**A0ABI7ZZG6 (Isochorismatase domain containing 2), Felis catus**

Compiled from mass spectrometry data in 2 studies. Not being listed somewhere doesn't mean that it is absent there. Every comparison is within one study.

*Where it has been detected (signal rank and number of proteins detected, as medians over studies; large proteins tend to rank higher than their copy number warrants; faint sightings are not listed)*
renal medulla	rank 820 of 2400 (1 study)
brain	rank 760 of 1300 (1 study)
renal cortex	rank 1400 of 2600 (1 study)